Title: BCAS0750 Exported protein in Burkholderia cenocepacia

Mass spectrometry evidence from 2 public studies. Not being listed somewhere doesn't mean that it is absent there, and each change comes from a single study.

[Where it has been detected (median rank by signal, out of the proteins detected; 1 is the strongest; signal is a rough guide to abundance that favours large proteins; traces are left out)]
cultured cells — no. 940 of 1800 (1 study)

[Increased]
OGC deletion vs wild type, in Burkholderia cenocepacia K56-2 whole cells grown in LB: 3.2x (n=5)
pglL and OGC double deletion vs wild type, in Burkholderia cenocepacia K56-2 whole cells grown in LB: 2.7x (n=5)